# Macaca fascicularis Septin (SEPTIN7) [Q4R521]

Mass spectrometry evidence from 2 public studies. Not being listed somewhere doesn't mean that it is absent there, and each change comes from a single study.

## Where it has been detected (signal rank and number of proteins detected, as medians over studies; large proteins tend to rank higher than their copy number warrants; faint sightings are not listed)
- cerebral cortex; #69 of 5300 (1 study)
- spinal cord; #81 of 5200 (1 study)

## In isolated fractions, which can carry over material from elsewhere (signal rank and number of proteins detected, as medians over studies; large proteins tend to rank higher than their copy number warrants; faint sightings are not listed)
- cerebral cortex, synaptosomes; #120 of 7900 (1 study)